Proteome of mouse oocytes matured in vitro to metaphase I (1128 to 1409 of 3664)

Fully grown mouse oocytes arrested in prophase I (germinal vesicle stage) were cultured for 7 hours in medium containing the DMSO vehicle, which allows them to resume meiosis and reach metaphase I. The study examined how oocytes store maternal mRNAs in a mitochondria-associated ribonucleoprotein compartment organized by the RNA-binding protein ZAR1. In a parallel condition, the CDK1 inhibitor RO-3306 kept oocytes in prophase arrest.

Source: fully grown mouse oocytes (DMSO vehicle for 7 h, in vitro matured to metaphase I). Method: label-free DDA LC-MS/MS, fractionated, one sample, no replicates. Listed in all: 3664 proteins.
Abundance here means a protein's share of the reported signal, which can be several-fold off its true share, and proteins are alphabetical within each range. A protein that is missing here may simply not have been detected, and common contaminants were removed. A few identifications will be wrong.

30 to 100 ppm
Aaas Aladin [P58742]
Abr Active breakpoint cluster region-related protein [Q5SSL4]
Acaa2 3-ketoacyl-CoA thiolase, mitochondrial [Q8BWT1]
Acads Short-chain specific acyl-CoA dehydrogenase, mitochondrial [Q07417]
Acadsb Short/branched chain specific acyl-CoA dehydrogenase, mitochondrial [Q9DBL1]
Acss2 Acetyl-coenzyme A synthetase, cytoplasmic [Q9QXG4]
Adam10 Disintegrin and metalloproteinase domain-containing protein 10 [O35598]
Aip AH receptor-interacting protein [O08915]
Alg1 Chitobiosyldiphosphodolichol beta-mannosyltransferase [Q921Q3]
Amdhd2 N-acetylglucosamine-6-phosphate deacetylase [Q8JZV7]
Amn1 Protein AMN1 homolog [B8JKV0]
Ankrd44 Serine/threonine-protein phosphatase 6 regulatory ankyrin repeat subunit B [B2RXR6]
Ano10 Anoctamin-10 [Q8BH79]
Anp32a Acidic leucine-rich nuclear phosphoprotein 32 family member A [O35381]
Anxa2 Annexin A2 [P07356]
Anxa5 Annexin A5 [P48036]
Arf6 ADP-ribosylation factor 6 [P62331]
Arhgef16 Rho guanine nucleotide exchange factor 16 [Q3U5C8]
Arpc1b Actin-related protein 2/3 complex subunit 1B [Q9WV32]
Arpc2 Actin-related protein 2/3 complex subunit 2 [Q9CVB6]
Arpc4 Actin-related protein 2/3 complex subunit 4 [P59999]
Atad1 Outer mitochondrial transmembrane helix translocase [Q9D5T0]
Atg101 Autophagy-related protein 101 [Q9D8Z6]
Atic Bifunctional purine biosynthesis protein ATIC [Q9CWJ9]
Atp1b1 Sodium/potassium-transporting ATPase subunit beta-1 [P14094]
Atp5pd ATP synthase peripheral stalk subunit d, mitochondrial [Q9DCX2]
Bcl2l10 Bcl-2-like protein 10 [Q9Z0F3]
Bin2 Bridging integrator 2 [D3Z6Q9]
Bnc1 Zinc finger protein basonuclin-1 [O35914]
Bst2 Bone marrow stromal antigen 2 [Q8R2Q8]
C3 Complement C3 [P01027]
Ca14 Carbonic anhydrase 14 [Q9WVT6]
Caprin2 Caprin-2 [Q05A80]
Carnmt1 Carnosine N-methyltransferase [Q80UY1]
Cd36 Platelet glycoprotein 4 [Q08857]
Chchd6 MICOS complex subunit Mic25 [Q91VN4]
Chkb Choline/ethanolamine kinase [O55229]
Ciao1 Probable cytosolic iron-sulfur protein assembly protein CIAO1 [Q99KN2]
Clic4 Chloride intracellular channel protein 4 [Q9QYB1]
Clta Clathrin light chain A [O08585]
Cmas N-acylneuraminate cytidylyltransferase [Q99KK2]
Cnot1 CCR4-NOT transcription complex subunit 1 [Q6ZQ08]
Cnot11 CCR4-NOT transcription complex subunit 11 [Q9CWN7]
Cnpy4 Protein canopy homolog 4 [Q8BQ47]
Cobll1 Cordon-bleu protein-like 1 [Q3UMF0]
Copg2 Coatomer subunit gamma-2 [Q9QXK3]
Cpsf3 Cleavage and polyadenylation specificity factor subunit 3 [Q9QXK7]
Crbn Protein cereblon [Q8C7D2]
Crip2 Cysteine-rich protein 2 [Q9DCT8]
Csad Cysteine sulfinic acid decarboxylase [Q9DBE0]
Ctnna1 Catenin alpha-1 [P26231]
Ctps2 CTP synthase 2 [P70303]
Cttn Src substrate cortactin [Q60598]
Cul2 Cullin-2 [Q9D4H8]
Cycs Cytochrome c, somatic [P62897]
Dars1 Aspartate--tRNA ligase, cytoplasmic [Q922B2]
Dbnl Drebrin-like protein [Q62418]
Dctn1 Dynactin subunit 1 [O08788]
Dcun1d1 DCN1-like protein 1 [Q9QZ73]
Ddhd1 Phospholipase DDHD1 [Q80YA3]
Ddx11 ATP-dependent DNA helicase DDX11 [Q6AXC6]
Ddx39b Spliceosome RNA helicase Ddx39b [Q9Z1N5]
Degs1 Sphingolipid delta(4)-desaturase DES1 [O09005]
Dhodh Dihydroorotate dehydrogenase (quinone), mitochondrial [O35435]
Dipk2a Divergent protein kinase domain 2A [Q3USZ8]
Dnpep Aspartyl aminopeptidase [Q9Z2W0]
Dop1a Protein DOP1A [Q8BL99]
Echdc1 Ethylmalonyl-CoA decarboxylase [Q9D9V3]
Ehd4 EH domain-containing protein 4 [Q9EQP2]
Eif3g Eukaryotic translation initiation factor 3 subunit G [Q9Z1D1]
Eif4a2 Eukaryotic initiation factor 4A-II [P10630]
Eif4e Eukaryotic translation initiation factor 4E [P63073]
Eif5b Eukaryotic translation initiation factor 5B [Q05D44]
Entpd6 Ectonucleoside triphosphate diphosphohydrolase 6 [Q3U0P5]
Epb41l5 Band 4.1-like protein 5 [Q8BGS1]
Ergic3 Endoplasmic reticulum-Golgi intermediate compartment protein 3 [Q9CQE7]
Erlin2 Erlin-2 [Q8BFZ9]
Ero1b ERO1-like protein beta [Q8R2E9]
Faah Fatty-acid amide hydrolase 1 [O08914]
Fam114a2 Protein FAM114A2 [Q8VE88]
Fars2 Phenylalanine--tRNA ligase, mitochondrial [Q99M01]
Fbxo7 F-box only protein 7 [Q3U7U3]
Fermt2 Fermitin family homolog 2 [Q8CIB5]
Flna Filamin-A [Q8BTM8]
Fry Protein furry homolog [E9Q8I9]
Fsd1 Fibronectin type III and SPRY domain-containing protein 1 [Q7TPM6]
Gatd1 Glutamine amidotransferase-like class 1 domain-containing protein 1 [Q8BFQ8]
Gcc2 GRIP and coiled-coil domain-containing protein 2 [Q8CHG3]
Gcn1 Stalled ribosome sensor GCN1 [E9PVA8]
Gdi1 Rab GDP dissociation inhibitor alpha [P50396]
Glmn Glomulin [Q8BZM1]
Glod4 Glyoxalase domain-containing protein 4 [Q9CPV4]
Gnas Guanine nucleotide-binding protein G(s) subunit alpha isoforms short [P63094]
Golga2 Golgin subfamily A member 2 [Q921M4]
Gsto1 Glutathione S-transferase omega-1 [O09131]
H2bc1 Histone H2B type 1-A [P70696]
Hat1 Histone acetyltransferase type B catalytic subunit [Q8BY71]
Hdac6 Protein deacetylase HDAC6 [Q9Z2V5]
Hikeshi Protein Hikeshi [Q9DD02]
Hip1r Huntingtin-interacting protein 1-related protein [Q9JKY5]
Hmces Abasic site processing protein HMCES [Q8R1M0]
Hnrnpab Heterogeneous nuclear ribonucleoprotein A/B [Q99020]
Hnrnpu Heterogeneous nuclear ribonucleoprotein U [Q8VEK3]
Hsd17b7 3-keto-steroid reductase/17-beta-hydroxysteroid dehydrogenase 7 [O88736]
Htatsf1 17S U2 SnRNP complex component HTATSF1 [Q8BGC0]
Igsf8 Immunoglobulin superfamily member 8 [Q8R366]
Ipo7 Importin-7 [Q9EPL8]
Iqsec1 IQ motif and SEC7 domain-containing protein 1 [Q8R0S2]
Itpa Inosine triphosphate pyrophosphatase [Q9D892]
Itpr1 Inositol 1,4,5-trisphosphate-gated calcium channel ITPR1 [P11881]
Jpt2 Jupiter microtubule associated homolog 2 [Q6PGH2]
Jup Junction plakoglobin [Q02257]
Kars1 Lysine--tRNA ligase [Q99MN1]
Kgd4 Alpha-ketoglutarate dehydrogenase component 4 [Q9CQX8]
Kif4 Chromosome-associated kinesin KIF4 [P33174]
Kntc1 Kinetochore-associated protein 1 [Q8C3Y4]
Lactb Serine beta-lactamase-like protein LACTB, mitochondrial [Q9EP89]
Lancl2 LanC-like protein 2 [Q9JJK2]
Laptm4b Lysosomal-associated transmembrane protein 4B [Q91XQ6]
Larp1 La-related protein 1 [Q6ZQ58]
Larp4b La-related protein 4B [Q6A0A2]
Lars1 Leucine--tRNA ligase, cytoplasmic [Q8BMJ2]
Lbr Delta(14)-sterol reductase LBR [Q3U9G9]
Ldhd Probable D-lactate dehydrogenase, mitochondrial [Q7TNG8]
Lpcat1 Lysophosphatidylcholine acyltransferase 1 [Q3TFD2]
Lsm3 U6 snRNA-associated Sm-like protein LSm3 [P62311]
Lsm4 U6 snRNA-associated Sm-like protein LSm4 [Q9QXA5]
Lsm6 U6 snRNA-associated Sm-like protein LSm6 [P62313]
Lsm8 U6 snRNA-associated Sm-like protein LSm8 [Q6ZWM4]
Lypla1 Acyl-protein thioesterase 1 [P97823]
Mapk8 Mitogen-activated protein kinase 8 [Q91Y86]
Mapk9 Mitogen-activated protein kinase 9 [Q9WTU6]
Mapre1 Microtubule-associated protein RP/EB family member 1 [Q61166]
Mcat Malonyl-CoA-acyl carrier protein transacylase, mitochondrial [Q8R3F5]
Mcm2 DNA replication licensing factor MCM2 [P97310]
Mcm3 DNA replication licensing factor MCM3 [P25206]
Mcm5 DNA replication licensing factor MCM5 [P49718]
Men1 Menin [O88559]
Mepce 7SK snRNA methylphosphate capping enzyme [Q8K3A9]
Mfn1 Mitofusin-1 [Q811U4]
Mia2 Melanoma inhibitory activity protein 2 [Q91ZV0]
Micos13 MICOS complex subunit MIC13 [Q8R404]
Mindy1 Ubiquitin carboxyl-terminal hydrolase MINDY-1 [Q76LS9]
Mindy3 Ubiquitin carboxyl-terminal hydrolase MINDY-3 [Q9CV28]
Mlst8 Target of rapamycin complex subunit LST8 [Q9DCJ1]
Mtdh Protein LYRIC [Q80WJ7]
Mthfd1l Monofunctional C1-tetrahydrofolate synthase, mitochondrial [Q3V3R1]
Mtx1 Metaxin-1 [P47802]
Myl1/Myl3 Myosin light chain 1/3, skeletal muscle isoform [P05977]
Myo10 Unconventional myosin-X [F8VQB6]
Naa11 N-alpha-acetyltransferase 11 [Q3UX61]
Nars1 Asparagine--tRNA ligase, cytoplasmic [Q8BP47]
Naxd ATP-dependent (S)-NAD(P)H-hydrate dehydratase [Q9CZ42]
Ncaph Condensin complex subunit 2 [Q8C156]
Ndfip1 NEDD4 family-interacting protein 1 [Q8R0W6]
Ndrg4 Protein NDRG4 [Q8BTG7]
Ndufa10 NADH dehydrogenase [ubiquinone] 1 alpha subcomplex subunit 10, mitochondrial [Q99LC3]
Ndufa9 NADH dehydrogenase [ubiquinone] 1 alpha subcomplex subunit 9, mitochondrial [Q9DC69]
Ndufab1 Acyl carrier protein, mitochondrial [Q9CR21]
Ndufb5 NADH dehydrogenase [ubiquinone] 1 beta subcomplex subunit 5, mitochondrial [Q9CQH3]
Ndufs2 NADH dehydrogenase [ubiquinone] iron-sulfur protein 2, mitochondrial [Q91WD5]
Ndufs3 NADH dehydrogenase [ubiquinone] iron-sulfur protein 3, mitochondrial [Q9DCT2]
Ndufs8 NADH dehydrogenase [ubiquinone] iron-sulfur protein 8, mitochondrial [Q8K3J1]
Ndufv1 NADH dehydrogenase [ubiquinone] flavoprotein 1, mitochondrial [Q91YT0]
Ndufv2 NADH dehydrogenase [ubiquinone] flavoprotein 2, mitochondrial [Q9D6J6]
Necap2 Adaptin ear-binding coat-associated protein 2 [Q9D1J1]
Nedd8 Ubiquitin-like protein NEDD8 [P29595]
Ngly1 Peptide-N(4)-(N-acetyl-beta-glucosaminyl)asparagine amidase [Q9JI78]
Nomo1 BOS complex subunit NOMO1 [Q6GQT9]
Nrbp1 Nuclear receptor-binding protein [Q99J45]
Ola1 Obg-like ATPase 1 [Q9CZ30]
Otulin Ubiquitin thioesterase otulin [Q3UCV8]
Oxct1 Succinyl-CoA:3-ketoacid coenzyme A transferase 1, mitochondrial [Q9D0K2]
Oxr1 Oxidation resistance protein 1 [Q4KMM3]
Paics Bifunctional phosphoribosylaminoimidazole carboxylase/phosphoribosylaminoimidazole succinocarboxamide synthetase [Q9DCL9]
Parp4 Protein mono-ADP-ribosyltransferase PARP4 [E9PYK3]
Pccb Propionyl-CoA carboxylase beta chain, mitochondrial [Q99MN9]
Pcmt1 Protein-L-isoaspartate(D-aspartate) O-methyltransferase [P23506]
Pcyox1 Prenylcysteine oxidase 1 [Q9CQF9]
Pdhx Pyruvate dehydrogenase protein X component, mitochondrial [Q8BKZ9]
Pdia5 Protein disulfide-isomerase A5 [Q921X9]
Pdk3 [Pyruvate dehydrogenase (acetyl-transferring)] kinase isozyme 3, mitochondrial [Q922H2]
Pex11b Peroxisomal membrane protein 11B [Q9Z210]
Pgd 6-phosphogluconate dehydrogenase, decarboxylating [Q9DCD0]
Pi4k2a Phosphatidylinositol 4-kinase type 2-alpha [Q2TBE6]
Pik3cd Phosphatidylinositol 4,5-bisphosphate 3-kinase catalytic subunit delta isoform [O35904]
Pik3r4 Phosphoinositide 3-kinase regulatory subunit 4 [Q8VD65]
Pitpna Phosphatidylinositol transfer protein alpha isoform [P53810]
Plk1 Serine/threonine-protein kinase PLK1 [Q07832]
Pltp Phospholipid transfer protein [P55065]
Pmm2 Phosphomannomutase 2 [Q9Z2M7]
Por NADPH--cytochrome P450 reductase [P37040]
Ppme1 Protein phosphatase methylesterase 1 [Q8BVQ5]
Ppp2r5c Serine/threonine-protein phosphatase 2A 56 kDa regulatory subunit gamma isoform [Q60996]
Ppp6c Serine/threonine-protein phosphatase 6 catalytic subunit [Q9CQR6]
Prkcd Protein kinase C delta type [P28867]
Psmd7 26S proteasome non-ATPase regulatory subunit 7 [P26516]
Psme3 Proteasome activator complex subunit 3 [P61290]
Ptgfrn Prostaglandin F2 receptor negative regulator [Q9WV91]
Ptpa Serine/threonine-protein phosphatase 2A activator [P58389]
Q91V76 Ester hydrolase C11orf54 homolog
Rab22a Ras-related protein Rab-22A [P35285]
Rab5b Ras-related protein Rab-5B [P61021]
Rab9a Ras-related protein Rab-9A [Q9R0M6]
Rabggta Geranylgeranyl transferase type-2 subunit alpha [Q9JHK4]
Rala Ras-related protein Ral-A [P63321]
Ralb Ras-related protein Ral-B [Q9JIW9]
Ranbp2 E3 SUMO-protein ligase RanBP2 [Q9ERU9]
Rap2b Ras-related protein Rap-2b [P61226]
Rbm25 RNA-binding protein 25 [B2RY56]
Rcc2 Protein RCC2 [Q8BK67]
Reep2 Receptor expression-enhancing protein 2 [Q8VCD6]
Rexo2 Oligoribonuclease, mitochondrial [Q9D8S4]
Rfpl4a Ret finger protein-like 4A [Q8VH31]
Rida 2-iminobutanoate/2-iminopropanoate deaminase [P52760]
Rnf214 RING finger protein 214 [Q8BFU3]
Rnmt mRNA cap guanine-N(7) methyltransferase [Q9D0L8]
Rpa3 Replication protein A 14 kDa subunit [Q9CQ71]
Rpl29 Large ribosomal subunit protein eL29 [P47915]
Rpl30 Large ribosomal subunit protein eL30 [P62889]
Rpl36a Large ribosomal subunit protein eL42 [P83882]
Rps21 Small ribosomal subunit protein eS21 [Q9CQR2]
Rps6ka3 Ribosomal protein S6 kinase alpha-3 [P18654]
Rras2 Ras-related protein R-Ras2 [P62071]
Rrm1 Ribonucleoside-diphosphate reductase large subunit [P07742]
Samhd1 Deoxynucleoside triphosphate triphosphohydrolase SAMHD1 [Q60710]
Scamp2 Secretory carrier-associated membrane protein 2 [Q9ERN0]
Scamp3 Secretory carrier-associated membrane protein 3 [O35609]
Scamp5 Secretory carrier-associated membrane protein 5 [Q9JKD3]
Scfd1 Sec1 family domain-containing protein 1 [Q8BRF7]
Sco1 Protein SCO1 homolog, mitochondrial [Q5SUC9]
Scp2 Sterol carrier protein 2 [P32020]
Scrn2 Secernin-2 [Q8VCA8]
Sel1l Protein sel-1 homolog 1 [Q9Z2G6]
Septin2 Septin-2 [P42208]
Set Protein SET [Q9EQU5]
Sh3bgrl3 SH3 domain-binding glutamic acid-rich-like protein 3 [Q91VW3]
Sh3glb2 Endophilin-B2 [Q8R3V5]
Slbp Histone RNA hairpin-binding protein [P97440]
Slc12a9 Solute carrier family 12 member 9 [Q99MR3]
Slc25a10 Mitochondrial dicarboxylate carrier [Q9QZD8]
Slc26a7 Anion exchange transporter [Q8R2Z3]
Snrpd2 Small nuclear ribonucleoprotein Sm D2 [P62317]
Snx18 Sorting nexin-18 [Q91ZR2]
Srsf2 Serine/arginine-rich splicing factor 2 [Q62093]
Ssbp1 Single-stranded DNA-binding protein, mitochondrial [Q9CYR0]
Ssr1 Translocon-associated protein subunit alpha [Q9CY50]
Ssrp1 FACT complex subunit SSRP1 [Q08943]
Stt3a Dolichyl-diphosphooligosaccharide--protein glycosyltransferase subunit STT3A [P46978]
Stx12 Syntaxin-12 [Q9ER00]
Sypl1 Synaptophysin-like protein 1 [O09117]
Taldo1 Transaldolase [Q93092]
Tardbp TAR DNA-binding protein 43 [Q921F2]
Tars1 Threonine--tRNA ligase 1, cytoplasmic [Q9D0R2]
Tbc1d15 TBC1 domain family member 15 [Q9CXF4]
Tigar Fructose-2,6-bisphosphatase TIGAR [Q8BZA9]
Tmem43 Transmembrane protein 43 [Q9DBS1]
Tpm3 Tropomyosin alpha-3 chain [P21107]
Trip12 E3 ubiquitin-protein ligase TRIP12 [G5E870]
Trnt1 CCA tRNA nucleotidyltransferase 1, mitochondrial [Q8K1J6]
Tsr2 Pre-rRNA-processing protein TSR2 homolog [Q8C8T8]
Ttc1 Tetratricopeptide repeat protein 1 [Q91Z38]
Ttc5 Tetratricopeptide repeat protein 5 [Q99LG4]
Tulp3 Tubby-related protein 3 [O88413]
Ube2i SUMO-conjugating enzyme UBC9 [P63280]
Ube2o (E3-independent) E2 ubiquitin-conjugating enzyme UBE2O [Q6ZPJ3]
Ube3a Ubiquitin-protein ligase E3A [O08759]
Ubxn1 UBX domain-containing protein 1 [Q922Y1]
Ufd1 Ubiquitin recognition factor in ER-associated degradation protein 1 [P70362]
Vamp4 Vesicle-associated membrane protein 4 [O70480]
Vcl Vinculin [Q64727]
Vcpkmt Protein N-lysine methyltransferase METTL21D [Q8C436]
Vps36 Vacuolar protein-sorting-associated protein 36 [Q91XD6]
Wasl Actin nucleation-promoting factor WASL [Q91YD9]
Wdfy1 WD repeat and FYVE domain-containing protein 1 [E9Q4P1]
Wdr13 WD repeat-containing protein 13 [Q91V09]
Wdr37 WD repeat-containing protein 37 [Q8CBE3]
Wdr5 WD repeat-containing protein 5 [P61965]
Xpo1 Exportin-1 [Q6P5F9]
Xrcc6 X-ray repair cross-complementing protein 6 [P23475]
Zfp57 Zinc finger protein 57 [Q8C6P8]
Znfx1 NFX1-type zinc finger-containing protein 1 [Q8R151]